# CHLRE_12g555500v5 – Nicotinate-nucleotide--dimethylbenzimidazole phosphoribosyltransferase, Chlamydomonas reinhardtii

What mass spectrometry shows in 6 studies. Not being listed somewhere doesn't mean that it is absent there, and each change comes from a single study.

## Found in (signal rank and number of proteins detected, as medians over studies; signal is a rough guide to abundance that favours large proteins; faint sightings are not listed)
• cultured cells  no. 2300 of 5400 (4 studies, 1400 to 4900)

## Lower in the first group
• high light for 24 h vs normal light — Chlamydomonas reinhardtii cells grown photoautotrophically in TP medium (strains CC-124, CC-125 and CC-4375 IFT46::YFP) — 1.8-fold (n=12)
• very low CO2 (24 h) vs high CO2, in wild type — Chlamydomonas reinhardtii CC-4349 cells grown photoautotrophically — 1.6-fold (n=6)